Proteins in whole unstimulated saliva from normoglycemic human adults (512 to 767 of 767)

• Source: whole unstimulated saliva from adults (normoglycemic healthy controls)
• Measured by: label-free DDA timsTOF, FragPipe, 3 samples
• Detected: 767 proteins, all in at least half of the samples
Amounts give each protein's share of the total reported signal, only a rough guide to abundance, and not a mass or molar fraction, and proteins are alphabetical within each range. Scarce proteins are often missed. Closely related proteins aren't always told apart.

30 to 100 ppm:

| gene | protein id | protein name |
| --- | --- | --- |
| ACLY | P53396 | ATP-citrate synthase |
| ACO1 | P21399 | Cytoplasmic aconitate hydratase |
| ADH7 | P40394 | All-trans-retinol dehydrogenase [NAD(+)] ADH7 |
| AGA | P20933 | N(4)-(beta-N-acetylglucosaminyl)-L-asparaginase |
| AKR1A1 | P14550 | Aldo-keto reductase family 1 member A1 |
| ANXA11 | P50995 | Annexin A11 |
| ANXA8 | P13928 | Annexin A8 |
| APCS | P02743 | Serum amyloid P-component |
| APEH | P13798 | Acylamino-acid-releasing enzyme |
| APOE | P02649 | Apolipoprotein E |
| APOM | O95445 | Apolipoprotein M |
| ARHGAP1 | Q07960 | Rho GTPase-activating protein 1 |
| ASAH1 | Q13510 | Acid ceramidase |
| ATP6V1B2 | P21281 | V-type proton ATPase subunit B, brain isoform |
| BLVRA | P53004 | Biliverdin reductase A |
| BPGM | P07738 | Bisphosphoglycerate mutase |
| C7 | P10643 | Complement component C7 |
| C8A | P07357 | Complement component C8 alpha chain |
| C9 | P02748 | Complement component C9 |
| CALML5 | Q9NZT1 | Calmodulin-like protein 5 |
| CANX | P27824 | Calnexin |
| CAPN2 | P17655 | Calpain-2 catalytic subunit |
| CAPNS1 | P04632 | Calpain small subunit 1 |
| CAPZA2 | P47755 | F-actin-capping protein subunit alpha-2 |
| CBR1 | P16152 | Carbonyl reductase [NADPH] 1 |
| CD44 | P16070 | CD44 antigen |
| CD55 | P08174 | Complement decay-accelerating factor |
| CD9 | P21926 | CD9 antigen |
| CEACAM5 | P06731 | Cell adhesion molecule CEACAM5 |
| CES1 | P23141 | Liver carboxylesterase 1 |
| CHI3L1 | P36222 | Chitinase-3-like protein 1 |
| CLCA4 | Q14CN2 | Calcium-activated chloride channel regulator 4 |
| CNN2 | Q99439 | Calponin-2 |
| CS | O75390 | Citrate synthase, mitochondrial |
| CTBS | Q01459 | Di-N-acetylchitobiase |
| CTSL | P07711 | Procathepsin L |
| CYCS | P99999 | Cytochrome c |
| DNER | Q8NFT8 | Delta and Notch-like epidermal growth factor-related receptor |
| EEF1B2 | P24534 | Elongation factor 1-beta |
| EEF1G | P26641 | Elongation factor 1-gamma |
| EGF | P01133 | Pro-epidermal growth factor |
| F11R | Q9Y624 | Junctional adhesion molecule A |
| GFUS | Q13630 | GDP-L-fucose synthase |
| GLOD4 | Q9HC38 | Glyoxalase domain-containing protein 4 |
| GMFG | O60234 | Glia maturation factor gamma |
| GNB2 | P62879 | Guanine nucleotide-binding protein G(I)/G(S)/G(T) subunit beta-2 |
| GOT2 | P00505 | Aspartate aminotransferase, mitochondrial |
| GPX3 | P22352 | Glutathione peroxidase 3 |
| GRN | P28799 | Progranulin |
| H6PD | O95479 | GDH/6PGL endoplasmic bifunctional protein |
| HEXA | P06865 | Beta-hexosaminidase subunit alpha |
| HMGB1 | P09429 | High mobility group protein B1 |
| HNRNPA1 | P09651 | Heterogeneous nuclear ribonucleoprotein A1 |
| HNRNPK | P61978 | Heterogeneous nuclear ribonucleoprotein K |
| IGHV1-24 | A0A0C4DH33 | Immunoglobulin heavy variable 1-24 |
| IGHV1-3 | A0A0C4DH29 | Immunoglobulin heavy variable 1-3 |
| IGHV1-45 | A0A0A0MS14 | Immunoglobulin heavy variable 1-45 |
| IGHV3-16 | A0A0C4DH30 | Probable non-functional immunoglobulin heavy variable 3-16 |
| IGHV3-23 | P01764 | Immunoglobulin heavy variable 3-23 |
| IGHV3-38 | A0A0C4DH36 | Probable non-functional immunoglobulin heavy variable 3-38 |
| IGHV3-53 | P01767 | Immunoglobulin heavy variable 3-53 |
| IGKV1D-13 | A0A0B4J2D9 | Immunoglobulin kappa variable 1D-13 |
| IGKV6-21 | A0A0C4DH24 | Immunoglobulin kappa variable 6-21 |
| IGLL1 | P15814 | Immunoglobulin lambda-like polypeptide 1 |
| IGLV1-40 | P01703 | Immunoglobulin lambda variable 1-40 |
| KLK12 | Q9UKR0 | Kallikrein-12 |
| KPNB1 | Q14974 | Importin subunit beta-1 |
| KRT3 | P12035 | Keratin, type II cytoskeletal 3 |
| KRT6C | P48668 | Keratin, type II cytoskeletal 6C |
| KRT9 | P35527 | Keratin, type I cytoskeletal 9 |
| LUM | P51884 | Lumican |
| MANBA | O00462 | Beta-mannosidase |
| MANF | P55145 | Mesencephalic astrocyte-derived neurotrophic factor |
| MELTF | P08582 | Melanotransferrin |
| MTPN | P58546 | Myotrophin |
| NAGK | Q9UJ70 | N-acetyl-D-glucosamine kinase |
| NCCRP1 | Q6ZVX7 | F-box only protein 50 |
| NHERF1 | O14745 | Na(+)/H(+) exchange regulatory cofactor NHE-RF1 |
| NIT2 | Q9NQR4 | Omega-amidase NIT2 |
| NME1 | P15531 | Nucleoside diphosphate kinase A |
| PCBP1 | Q15365 | Poly(rC)-binding protein 1 |
| PCMT1 | P22061 | Protein-L-isoaspartate(D-aspartate) O-methyltransferase |
| PDIA6 | Q15084 | Protein disulfide-isomerase A6 |
| PFKL | P17858 | ATP-dependent 6-phosphofructokinase, liver type |
| PGLYRP2 | Q96PD5 | N-acetylmuramoyl-L-alanine amidase |
| PLIN3 | O60664 | Perilipin-3 |
| PPA1 | Q15181 | Inorganic pyrophosphatase |
| PROM1 | O43490 | Prominin-1 |
| PRSS27 | Q9BQR3 | Serine protease 27 |
| PSMA2 | P25787 | Proteasome subunit alpha type-2 |
| PSMA3 | P25788 | Proteasome subunit alpha type-3 |
| PSMB10 | P40306 | Proteasome subunit beta type-10 |
| PSMB2 | P49721 | Proteasome subunit beta type-2 |
| PSMB3 | P49720 | Proteasome subunit beta type-3 |
| PSMB8 | P28062 | Proteasome subunit beta type-8 |
| PTMA | P06454 | Prothymosin alpha |
| PTPN6 | P29350 | Tyrosine-protein phosphatase non-receptor type 6 |
| PTX3 | P26022 | Pentraxin-related protein PTX3 |
| PYCARD | Q9ULZ3 | Apoptosis-associated speck-like protein containing a CARD |
| PZP | P20742 | Pregnancy zone protein |
| RAB1A | P62820 | Ras-related protein Rab-1A |
| RAB6A | P20340 | Ras-related protein Rab-6A |
| RAD23B | P54727 | UV excision repair protein RAD23 homolog B |
| RALB | P11234 | Ras-related protein Ral-B |
| RHOG | P84095 | Rho-related GTP-binding protein RhoG |
| RPIA | P49247 | Ribose-5-phosphate isomerase |
| RPLP0 | P05388 | Large ribosomal subunit protein uL10 |
| SCEL | O95171 | Sciellin |
| SERPINB2 | P05120 | Plasminogen activator inhibitor 2 |
| SERPINF1 | P36955 | Pigment epithelium-derived factor |
| SLURP1 | P55000 | Secreted Ly-6/uPAR-related protein 1 |
| SPINT1 | O43278 | Kunitz-type protease inhibitor 1 |
| TBCA | O75347 | Tubulin-specific chaperone A |
| THBS1 | P07996 | Thrombospondin-1 |
| TMOD3 | Q9NYL9 | Tropomodulin-3 |
| TMSB10 | P63313 | Thymosin beta-10 |
| TPP1 | O14773 | Tripeptidyl-peptidase 1 |
| TPP2 | P29144 | Tripeptidyl-peptidase 2 |
| TPT1 | P13693 | Translationally-controlled tumor protein |
| TSN | Q15631 | Translin |
| TUBA1C | Q9BQE3 | Tubulin alpha-1C chain |
| VDAC2 | P45880 | Non-selective voltage-gated ion channel VDAC2 |
| VNN2 | O95498 | Pantetheine hydrolase VNN2 |
| WARS1 | P23381 | Tryptophan--tRNA ligase, cytoplasmic |
| YWHAH | Q04917 | 14-3-3 protein eta |

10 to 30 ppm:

| gene | protein id | protein name |
| --- | --- | --- |
| ABHD14B | Q96IU4 | Putative protein-lysine deacylase ABHD14B |
| ADH5 | P11766 | Alcohol dehydrogenase class-3 |
| AK2 | P54819 | Adenylate kinase 2, mitochondrial |
| AP1B1 | Q10567 | AP-1 complex subunit beta-1 |
| APBB1IP | Q7Z5R6 | Amyloid beta A4 precursor protein-binding family B member 1-interacting protein |
| B4GALT1 | P15291 | Beta-1,4-galactosyltransferase 1 |
| BAX | Q07812 | Apoptosis regulator BAX |
| C1QB | P02746 | Complement C1q subcomponent subunit B |
| C1QC | P02747 | Complement C1q subcomponent subunit C |
| C6 | P13671 | Complement component C6 |
| CAB39 | Q9Y376 | Calcium-binding protein 39 |
| CBX3 | Q13185 | Chromobox protein homolog 3 |
| CCT2 | P78371 | T-complex protein 1 subunit beta |
| CCT7 | Q99832 | T-complex protein 1 subunit eta |
| CCT8 | P50990 | T-complex protein 1 subunit theta |
| CFHR2 | P36980 | Complement factor H-related protein 2 |
| CKMT1A | P12532 | Creatine kinase U-type, mitochondrial |
| COL6A1 | P12109 | Collagen alpha-1(VI) chain |
| CORO1C | Q9ULV4 | Coronin-1C |
| CPN2 | P22792 | Carboxypeptidase N subunit 2 |
| CTSA | P10619 | Lysosomal protective protein |
| CTSH | P09668 | Pro-cathepsin H |
| DPP7 | Q9UHL4 | Dipeptidyl peptidase 2 |
| DYSF | O75923 | Dysferlin |
| EHD1 | Q9H4M9 | EH domain-containing protein 1 |
| EIF4A1 | P60842 | Eukaryotic initiation factor 4A-I |
| ESD | P10768 | S-formylglutathione hydrolase |
| FCGR3A | P08637 | Low affinity immunoglobulin gamma Fc region receptor III-A |
| FDPS | P14324 | Farnesyl pyrophosphate synthase |
| FGR | P09769 | Tyrosine-protein kinase Fgr |
| FH | P07954 | Fumarate hydratase, mitochondrial |
| FMOD | Q06828 | Fibromodulin |
| FUCA1 | P04066 | Tissue alpha-L-fucosidase |
| FUT6 | P51993 | 4-galactosyl-N-acetylglucosaminide 3-alpha-L-fucosyltransferase FUT6 |
| GALNT7 | Q86SF2 | N-acetylgalactosaminyltransferase 7 |
| GBE1 | Q04446 | 1,4-alpha-glucan-branching enzyme |
| GGH | Q92820 | Gamma-glutamyl hydrolase |
| GLG1 | Q92896 | Golgi apparatus protein 1 |
| GM2A | P17900 | Ganglioside GM2 activator |
| GNPDA1 | P46926 | Glucosamine-6-phosphate deaminase 1 |
| H1-0 | P07305 | Histone H1.0 |
| H1-3 | P16402 | Histone H1.3 |
| HEBP1 | Q9NRV9 | Heme-binding protein 1 |
| HMGN2 | P05204 | Non-histone chromosomal protein HMG-17 |
| HNRNPL | P14866 | Heterogeneous nuclear ribonucleoprotein L |
| HNRNPM | P52272 | Heterogeneous nuclear ribonucleoprotein M |
| HNRNPR | O43390 | Heterogeneous nuclear ribonucleoprotein R |
| HNRNPU | Q00839 | Heterogeneous nuclear ribonucleoprotein U |
| HSPD1 | P10809 | 60 kDa heat shock protein, mitochondrial |
| HSPE1 | P61604 | 10 kDa heat shock protein, mitochondrial |
| ICAM3 | P32942 | Intercellular adhesion molecule 3 |
| IGHD | P01880 | Immunoglobulin heavy constant delta |
| IGHV1-69 | P01742 | Immunoglobulin heavy variable 1-69 |
| IGHV1-69D | A0A0B4J2H0 | Immunoglobulin heavy variable 1-69D |
| IGHV2-26 | A0A0B4J1V2 | Immunoglobulin heavy variable 2-26 |
| IGHV2-5 | P01817 | Immunoglobulin heavy variable 2-5 |
| IGHV3-11 | P01762 | Immunoglobulin heavy variable 3-11 |
| IGHV3-13 | P01766 | Immunoglobulin heavy variable 3-13 |
| IGHV3-20 | A0A0C4DH32 | Immunoglobulin heavy variable 3-20 |
| IGHV3-21 | A0A0B4J1V1 | Immunoglobulin heavy variable 3-21 |
| IGHV3-38-3 | P0DTE1 | Probable non-functional immunoglobulin heavy variable 3-38-3 |
| IGHV3-73 | A0A0B4J1V6 | Immunoglobulin heavy variable 3-73 |
| IGKV2-40 | A0A087WW87 | Immunoglobulin kappa variable 2-40 |
| IGLV1-44 | P01699 | Immunoglobulin lambda variable 1-44 |
| IGLV10-54 | A0A075B6I4 | Immunoglobulin lambda variable 10-54 |
| IGLV2-14 | P01704 | Immunoglobulin lambda variable 2-14 |
| IGLV2-23 | P01705 | Immunoglobulin lambda variable 2-23 |
| IGLV4-69 | A0A075B6H9 | Immunoglobulin lambda variable 4-69 |
| IGLV5-45 | A0A087WSX0 | Immunoglobulin lambda variable 5-45 |
| IGLV9-49 | A0A0B4J1Y8 | Immunoglobulin lambda variable 9-49 |
| IL36G | Q9NZH8 | Interleukin-36 gamma |
| ILF3 | Q12906 | Interleukin enhancer-binding factor 3 |
| LAMP2 | P13473 | Lysosome-associated membrane glycoprotein 2 |
| LBR | Q14739 | Delta(14)-sterol reductase LBR |
| LMNA | P02545 | Prelamin-A/C |
| LSP1 | P33241 | Lymphocyte-specific protein 1 |
| LXN | Q9BS40 | Latexin |
| LY6D | Q14210 | Lymphocyte antigen 6D |
| MARCKS | P29966 | Myristoylated alanine-rich C-kinase substrate |
| MSLN | Q13421 | Mesothelin |
| MSRA | Q9UJ68 | Mitochondrial peptide methionine sulfoxide reductase |
| MUC16 | Q8WXI7 | Mucin-16 |
| MUC21 | Q5SSG8 | Mucin-21 |
| MYDGF | Q969H8 | Myeloid-derived growth factor |
| NANS | Q9NR45 | N-acetylneuraminate-9-phosphate synthase |
| NAPRT | Q6XQN6 | Nicotinate phosphoribosyltransferase |
| OTUB1 | Q96FW1 | Ubiquitin thioesterase OTUB1 |
| PAFAH1B2 | P68402 | Platelet-activating factor acetylhydrolase IB subunit alpha2 |
| PGLS | O95336 | 6-phosphogluconolactonase |
| PITHD1 | Q9GZP4 | PITH domain-containing protein 1 |
| PPP2CA | P67775 | Serine/threonine-protein phosphatase 2A catalytic subunit alpha isoform |
| PREP | P48147 | Prolyl endopeptidase |
| PSMA1 | P25786 | Proteasome subunit alpha type-1 |
| PSMD1 | Q99460 | 26S proteasome non-ATPase regulatory subunit 1 |
| PSME2 | Q9UL46 | Proteasome activator complex subunit 2 |
| QDPR | P09417 | Dihydropteridine reductase |
| QPCT | Q16769 | Glutaminyl-peptide cyclotransferase |
| RAB10 | P61026 | Ras-related protein Rab-10 |
| RAB21 | Q9UL25 | Ras-related protein Rab-21 |
| RAB3D | O95716 | Ras-related protein Rab-3D |
| RAC1 | P63000 | Ras-related C3 botulinum toxin substrate 1 |
| RAP1B | P61224 | Ras-related protein Rap-1b |
| RETN | Q9HD89 | Resistin |
| RP2 | O75695 | Protein XRP2 |
| RPL11 | P62913 | Large ribosomal subunit protein uL5 |
| RPLP2 | P05387 | Large ribosomal subunit protein P2 |
| RTN3 | O95197 | Reticulon-3 |
| SAA4 | P35542 | Serum amyloid A-4 protein |
| SBSN | Q6UWP8 | Suprabasin |
| SH3BGRL2 | Q9UJC5 | SH3 domain-binding glutamic acid-rich-like protein 2 |
| SOD3 | P08294 | Extracellular superoxide dismutase [Cu-Zn] |
| SUMO2 | P61956 | Small ubiquitin-related modifier 2 |
| TGFBI | Q15582 | Transforming growth factor-beta-induced protein ig-h3 |
| TMPRSS11E | Q9UL52 | Transmembrane protease serine 11E |
| TUBB4B | P68371 | Tubulin beta-4B chain |
| TWF2 | Q6IBS0 | Twinfilin-2 |
| UBE2V1 | Q13404 | Ubiquitin-conjugating enzyme E2 variant 1 |
| VAPA | Q9P0L0 | Vesicle-associated membrane protein-associated protein A |
| XRCC6 | P12956 | X-ray repair cross-complementing protein 6 |

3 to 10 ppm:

| gene | accession | name |
| --- | --- | --- |
| C1QA | P02745 | Complement C1q subcomponent subunit A |
| EIF6 | P56537 | Eukaryotic translation initiation factor 6 |
| GLO1 | Q04760 | Lactoylglutathione lyase |
| GSTM1 | P09488 | Glutathione S-transferase Mu 1 |
| HBG1 | P69891 | Hemoglobin subunit gamma-1 |
| MAPK1 | P28482 | Mitogen-activated protein kinase 1 |
| MTAP | Q13126 | S-methyl-5'-thioadenosine phosphorylase |
| PPP2R1A | P30153 | Serine/threonine-protein phosphatase 2A 65 kDa regulatory subunit A alpha isoform |
| PRDX3 | P30048 | Thioredoxin-dependent peroxide reductase, mitochondrial |
| RAB5B | P61020 | Ras-related protein Rab-5B |
| SERPINB8 | P50452 | Serpin B8 |
| SLC4A1 | P02730 | Band 3 anion transport protein |